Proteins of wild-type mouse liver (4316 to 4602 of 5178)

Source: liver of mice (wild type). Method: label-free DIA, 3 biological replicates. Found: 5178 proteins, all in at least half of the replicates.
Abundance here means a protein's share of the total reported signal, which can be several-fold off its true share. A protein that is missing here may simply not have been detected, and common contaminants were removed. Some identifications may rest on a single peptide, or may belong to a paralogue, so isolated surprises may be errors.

| rank | gene name | amount (ppm) | detected in |
| --- | --- | --- | --- |
| 4316 | Afm | 4 | 3/3 |
| 4317 | Saraf | 4 | 3/3 |
| 4318 | Ifit1 | 4 | 3/3 |
| 4319 | Gsk3a | 4 | 3/3 |
| 4320 | Coch | 4 | 3/3 |
| 4321 | Itch | 4 | 3/3 |
| 4322 | Rmnd5a | 4 | 3/3 |
| 4323 | Nup50 | 4 | 3/3 |
| 4324 | Cwc22 | 4 | 3/3 |
| 4325 | Vps52 | 4 | 3/3 |
| 4326 | Rabgap1 | 4 | 3/3 |
| 4327 | Supt6h | 4 | 3/3 |
| 4328 | Litaf | 4 | 3/3 |
| 4329 | Il6st | 3.9 | 3/3 |
| 4330 | Fntb | 3.9 | 3/3 |
| 4331 | Itgb2 | 3.9 | 3/3 |
| 4332 | Arhgap44 | 3.9 | 2/3 |
| 4333 | Shroom2 | 3.9 | 3/3 |
| 4334 | Hspa12a | 3.9 | 3/3 |
| 4335 | Thyn1 | 3.9 | 3/3 |
| 4336 | Ikbkb | 3.9 | 3/3 |
| 4337 | F12 | 3.9 | 3/3 |
| 4338 | Slfn5 | 3.9 | 3/3 |
| 4339 | Ppp1r11 | 3.9 | 3/3 |
| 4340 | Rnf25 | 3.9 | 3/3 |
| 4341 | Prg2 | 3.9 | 3/3 |
| 4342 | Q9CRC3 | 3.9 | 2/3 |
| 4343 | Dgat2 | 3.9 | 3/3 |
| 4344 | Kiaa1671 | 3.9 | 3/3 |
| 4345 | Rcn3 | 3.9 | 3/3 |
| 4346 | Nudt9 | 3.8 | 3/3 |
| 4347 | Arhgap5 | 3.8 | 3/3 |
| 4348 | Ints4 | 3.8 | 3/3 |
| 4349 | Cstf2 | 3.8 | 3/3 |
| 4350 | Slain2 | 3.8 | 3/3 |
| 4351 | Plod3 | 3.8 | 3/3 |
| 4352 | Nol11 | 3.8 | 3/3 |
| 4353 | Sbf1 | 3.8 | 3/3 |
| 4354 | Pars2 | 3.8 | 3/3 |
| 4355 | Tpst1 | 3.8 | 3/3 |
| 4356 | Ankrd17 | 3.8 | 3/3 |
| 4357 | Rpap3 | 3.8 | 3/3 |
| 4358 | Zhx3 | 3.8 | 3/3 |
| 4359 | Rcn2 | 3.8 | 3/3 |
| 4360 | Dalrd3 | 3.8 | 3/3 |
| 4361 | Brd4 | 3.8 | 3/3 |
| 4362 | Ndc1 | 3.8 | 3/3 |
| 4363 | Dtd1 | 3.8 | 3/3 |
| 4364 | Dlg4/Dlg1 | 3.8 | 3/3 |
| 4365 | Cemip2 | 3.8 | 3/3 |
| 4366 | Tvp23b | 3.8 | 2/3 |
| 4367 | Znf330 | 3.8 | 3/3 |
| 4368 | Ccz1 | 3.8 | 3/3 |
| 4369 | Mkrn2 | 3.8 | 3/3 |
| 4370 | Mgmt | 3.8 | 2/3 |
| 4371 | Fam107b | 3.8 | 3/3 |
| 4372 | Nde1/Ndel1 | 3.8 | 3/3 |
| 4373 | Naa20 | 3.8 | 2/3 |
| 4374 | Anks1a | 3.7 | 3/3 |
| 4375 | Itgb5 | 3.7 | 3/3 |
| 4376 | Znf622 | 3.7 | 3/3 |
| 4377 | Dpp8 | 3.7 | 3/3 |
| 4378 | Spast | 3.7 | 3/3 |
| 4379 | Vps8 | 3.7 | 3/3 |
| 4380 | Psmg3 | 3.7 | 3/3 |
| 4381 | Fbxl20 | 3.7 | 3/3 |
| 4382 | Fndc3b | 3.7 | 2/3 |
| 4383 | Morf4l1 | 3.7 | 3/3 |
| 4384 | Cd44 | 3.7 | 3/3 |
| 4385 | Ebna1bp2 | 3.7 | 3/3 |
| 4386 | Hcls1 | 3.7 | 3/3 |
| 4387 | Vti1a | 3.7 | 3/3 |
| 4388 | Asah2 | 3.7 | 3/3 |
| 4389 | Orm2/Orm1 | 3.7 | 3/3 |
| 4390 | Luzp1 | 3.7 | 3/3 |
| 4391 | Crygn | 3.6 | 3/3 |
| 4392 | Bysl | 3.6 | 3/3 |
| 4393 | Fkbp9 | 3.6 | 3/3 |
| 4394 | Exosc1 | 3.6 | 3/3 |
| 4395 | Paqr7 | 3.6 | 3/3 |
| 4396 | Ifit3 | 3.6 | 3/3 |
| 4397 | Cd5l | 3.6 | 3/3 |
| 4398 | Ninj1 | 3.6 | 3/3 |
| 4399 | Wdtc1 | 3.6 | 3/3 |
| 4400 | Tcof1 | 3.6 | 3/3 |
| 4401 | Gpc6 | 3.6 | 3/3 |
| 4402 | Xrn1 | 3.6 | 3/3 |
| 4403 | Arsa | 3.6 | 3/3 |
| 4404 | Angptl3 | 3.6 | 3/3 |
| 4405 | Chchd6 | 3.6 | 3/3 |
| 4406 | Gucy1a1 | 3.6 | 3/3 |
| 4407 | Zmiz1/Zmiz2 | 3.6 | 3/3 |
| 4408 | Wnk2 | 3.5 | 3/3 |
| 4409 | Ngef | 3.5 | 3/3 |
| 4410 | Tiam2 | 3.5 | 3/3 |
| 4411 | Nosip | 3.5 | 3/3 |
| 4412 | Bicd1 | 3.5 | 3/3 |
| 4413 | Gcc2 | 3.5 | 3/3 |
| 4414 | Pdcd2 | 3.5 | 3/3 |
| 4415 | Sh3d21 | 3.5 | 2/3 |
| 4416 | Trmt1 | 3.5 | 2/3 |
| 4417 | Rabep1 | 3.5 | 3/3 |
| 4418 | Rgl3 | 3.5 | 3/3 |
| 4419 | C1ra | 3.5 | 3/3 |
| 4420 | Ppp1r10 | 3.5 | 3/3 |
| 4421 | Elmo2/Elmo1 | 3.5 | 3/3 |
| 4422 | Rbm15 | 3.5 | 3/3 |
| 4423 | Gpn1 | 3.5 | 3/3 |
| 4424 | Tbl1xr1/Tbl1x | 3.5 | 3/3 |
| 4425 | Niban2 | 3.5 | 3/3 |
| 4426 | Smpd4 | 3.5 | 3/3 |
| 4427 | S100a10 | 3.5 | 3/3 |
| 4428 | Map4k5 | 3.5 | 3/3 |
| 4429 | Niban1 | 3.4 | 3/3 |
| 4430 | Cwc15 | 3.4 | 3/3 |
| 4431 | Irf6 | 3.4 | 3/3 |
| 4432 | Parp10 | 3.4 | 3/3 |
| 4433 | Kdelr2 | 3.4 | 3/3 |
| 4434 | Exog | 3.4 | 3/3 |
| 4435 | Fam91a1 | 3.4 | 3/3 |
| 4436 | Usp3 | 3.4 | 3/3 |
| 4437 | Krt7 | 3.4 | 3/3 |
| 4438 | Akap13 | 3.4 | 3/3 |
| 4439 | Icam2 | 3.4 | 3/3 |
| 4440 | Rnf126 | 3.4 | 3/3 |
| 4441 | Hook2 | 3.4 | 3/3 |
| 4442 | Rapgef5 | 3.4 | 2/3 |
| 4443 | Rcc1l | 3.4 | 3/3 |
| 4444 | Hycc2 | 3.4 | 3/3 |
| 4445 | Pomt1 | 3.4 | 3/3 |
| 4446 | Ppp2r5c/Ppp2r5e | 3.4 | 3/3 |
| 4447 | Nup58 | 3.4 | 3/3 |
| 4448 | Ctbs | 3.4 | 3/3 |
| 4449 | Klhdc7a | 3.4 | 3/3 |
| 4450 | Tmed3 | 3.4 | 3/3 |
| 4451 | Psap | 3.4 | 3/3 |
| 4452 | Ikbkg | 3.3 | 3/3 |
| 4453 | Slc22a7 | 3.3 | 3/3 |
| 4454 | Tmem87b | 3.3 | 3/3 |
| 4455 | Ano10 | 3.3 | 3/3 |
| 4456 | Nsun4 | 3.3 | 3/3 |
| 4457 | Pum3 | 3.3 | 3/3 |
| 4458 | Eloa | 3.3 | 3/3 |
| 4459 | Lipc | 3.3 | 3/3 |
| 4460 | Zscan21/Znf354c | 3.3 | 3/3 |
| 4461 | Hexim1 | 3.3 | 3/3 |
| 4462 | Evi5 | 3.3 | 3/3 |
| 4463 | Depdc7 | 3.3 | 3/3 |
| 4464 | Lyrm2 | 3.3 | 3/3 |
| 4465 | Stap2 | 3.3 | 2/3 |
| 4466 | Prkca | 3.3 | 3/3 |
| 4467 | Rrm1 | 3.3 | 3/3 |
| 4468 | Cog8 | 3.3 | 3/3 |
| 4469 | Marcksl1 | 3.3 | 3/3 |
| 4470 | Pdzd8 | 3.3 | 3/3 |
| 4471 | Frg1 | 3.3 | 3/3 |
| 4472 | Naaa | 3.3 | 3/3 |
| 4473 | Top3b | 3.3 | 3/3 |
| 4474 | Hook1 | 3.3 | 3/3 |
| 4475 | Dnaaf5 | 3.3 | 3/3 |
| 4476 | Ifi30 | 3.3 | 2/3 |
| 4477 | Ppp2r1b | 3.3 | 3/3 |
| 4478 | Rnf170 | 3.3 | 3/3 |
| 4479 | Rps6kb1 | 3.3 | 2/3 |
| 4480 | Itfg1 | 3.3 | 3/3 |
| 4481 | Nrbp1 | 3.3 | 3/3 |
| 4482 | Wnk1 | 3.3 | 3/3 |
| 4483 | Rpp30 | 3.3 | 3/3 |
| 4484 | Eepd1 | 3.3 | 3/3 |
| 4485 | Edem3 | 3.3 | 3/3 |
| 4486 | Arfgap3 | 3.2 | 3/3 |
| 4487 | Wwox | 3.2 | 3/3 |
| 4488 | Slc35a1 | 3.2 | 3/3 |
| 4489 | Tom1l2 | 3.2 | 3/3 |
| 4490 | Acot11 | 3.2 | 3/3 |
| 4491 | Pak1ip1 | 3.2 | 3/3 |
| 4492 | Chm | 3.2 | 3/3 |
| 4493 | Pum2 | 3.2 | 3/3 |
| 4494 | Slc25a47 | 3.2 | 3/3 |
| 4495 | Rabgef1 | 3.2 | 3/3 |
| 4496 | Esrra | 3.2 | 3/3 |
| 4497 | Stx16 | 3.2 | 3/3 |
| 4498 | Gpx7 | 3.2 | 2/3 |
| 4499 | Tmem59 | 3.1 | 3/3 |
| 4500 | Selenok | 3.1 | 3/3 |
| 4501 | Mme | 3.1 | 3/3 |
| 4502 | Cdk13 | 3.1 | 3/3 |
| 4503 | Itga9 | 3.1 | 3/3 |
| 4504 | Pex10 | 3.1 | 3/3 |
| 4505 | Hip1 | 3.1 | 3/3 |
| 4506 | Phaf1 | 3.1 | 2/3 |
| 4507 | Cep43 | 3.1 | 3/3 |
| 4508 | Pde4c | 3.1 | 3/3 |
| 4509 | Lmbrd2 | 3.1 | 3/3 |
| 4510 | Map7d1 | 3.1 | 3/3 |
| 4511 | Cav1 | 3.1 | 3/3 |
| 4512 | Timm17a | 3.1 | 3/3 |
| 4513 | Lsp1 | 3.1 | 3/3 |
| 4514 | Smad1 | 3.1 | 3/3 |
| 4515 | Mapre2 | 3.1 | 3/3 |
| 4516 | Pkn2 | 3.1 | 3/3 |
| 4517 | Pdlim7 | 3.1 | 3/3 |
| 4518 | Zdhhc5 | 3.1 | 3/3 |
| 4519 | Trmt2a | 3.1 | 3/3 |
| 4520 | Hdac10 | 3.1 | 3/3 |
| 4521 | Slc2a1 | 3.1 | 3/3 |
| 4522 | IntS13 | 3.1 | 3/3 |
| 4523 | Proz | 3 | 3/3 |
| 4524 | Myl9 | 3 | 2/3 |
| 4525 | Ddx50 | 3 | 3/3 |
| 4526 | Iqsec1 | 3 | 3/3 |
| 4527 | Pus1 | 3 | 3/3 |
| 4528 | Cst3 | 3 | 3/3 |
| 4529 | Tep1 | 3 | 3/3 |
| 4530 | Sp100 | 3 | 3/3 |
| 4531 | Kalrn | 3 | 3/3 |
| 4532 | Ghr | 3 | 3/3 |
| 4533 | Met | 3 | 3/3 |
| 4534 | Mul1 | 3 | 3/3 |
| 4535 | Ctr9 | 3 | 3/3 |
| 4536 | Armh3 | 3 | 3/3 |
| 4537 | Utp20 | 3 | 3/3 |
| 4538 | Apbb1ip | 3 | 3/3 |
| 4539 | Sim1 | 3 | 3/3 |
| 4540 | Celf2 | 3 | 3/3 |
| 4541 | Sort1 | 3 | 3/3 |
| 4542 | Ube2o | 3 | 3/3 |
| 4543 | Kti12 | 3 | 3/3 |
| 4544 | Igfbp2 | 3 | 3/3 |
| 4545 | Slc20a2 | 3 | 3/3 |
| 4546 | Coro2b | 3 | 3/3 |
| 4547 | Eogt | 3 | 3/3 |
| 4548 | Ccdc50 | 3 | 3/3 |
| 4549 | B3galt6 | 3 | 3/3 |
| 4550 | Stk25 | 3 | 3/3 |
| 4551 | Vps39 | 2.9 | 3/3 |
| 4552 | Homer2 | 2.9 | 3/3 |
| 4553 | Itsn2 | 2.9 | 3/3 |
| 4554 | Wdr81 | 2.9 | 3/3 |
| 4555 | Trafd1 | 2.9 | 3/3 |
| 4556 | Alg12 | 2.9 | 3/3 |
| 4557 | Synrg | 2.9 | 3/3 |
| 4558 | Atg9a | 2.9 | 3/3 |
| 4559 | Gbp3 | 2.9 | 2/3 |
| 4560 | Heatr6 | 2.9 | 3/3 |
| 4561 | Prrc2a | 2.9 | 3/3 |
| 4562 | Nvl | 2.9 | 3/3 |
| 4563 | Pja1 | 2.9 | 3/3 |
| 4564 | Tcea3 | 2.9 | 3/3 |
| 4565 | B4galt7 | 2.9 | 3/3 |
| 4566 | Aqp11 | 2.9 | 3/3 |
| 4567 | Saal1 | 2.9 | 3/3 |
| 4568 | Arhgef10l | 2.9 | 3/3 |
| 4569 | Q91Z58 | 2.9 | 3/3 |
| 4570 | Hnf1a | 2.9 | 3/3 |
| 4571 | Smarcd2 | 2.9 | 3/3 |
| 4572 | Qrich1 | 2.9 | 3/3 |
| 4573 | Serf2 | 2.9 | 3/3 |
| 4574 | Rnf20 | 2.9 | 3/3 |
| 4575 | Pecam1 | 2.9 | 3/3 |
| 4576 | Nat8 | 2.8 | 3/3 |
| 4577 | Ypel5 | 2.8 | 3/3 |
| 4578 | Il1rap | 2.8 | 3/3 |
| 4579 | Oas1a | 2.8 | 3/3 |
| 4580 | Tgfb1i1 | 2.8 | 3/3 |
| 4581 | Bcap29 | 2.8 | 3/3 |
| 4582 | Atp9b | 2.8 | 3/3 |
| 4583 | Kiaa2013 | 2.8 | 3/3 |
| 4584 | Wfs1 | 2.8 | 3/3 |
| 4585 | Cux1 | 2.8 | 3/3 |
| 4586 | Ppcdc | 2.8 | 3/3 |
| 4587 | Pex19 | 2.8 | 3/3 |
| 4588 | Naa40 | 2.8 | 3/3 |
| 4589 | Cpn1 | 2.8 | 3/3 |
| 4590 | Nup214 | 2.8 | 3/3 |
| 4591 | Pdzd11 | 2.8 | 3/3 |
| 4592 | Uqcc4 | 2.8 | 3/3 |
| 4593 | Pip4p1 | 2.8 | 3/3 |
| 4594 | Tbl1x | 2.8 | 3/3 |
| 4595 | rp9 | 2.8 | 3/3 |
| 4596 | Ighv3-6 | 2.8 | 3/3 |
| 4597 | Tmem201 | 2.8 | 2/3 |
| 4598 | Rcl1 | 2.8 | 3/3 |
| 4599 | Poglut3 | 2.8 | 3/3 |
| 4600 | Isca1 | 2.8 | 3/3 |
| 4601 | Rtp3 | 2.8 | 3/3 |
| 4602 | P01796 | 2.7 | 3/3 |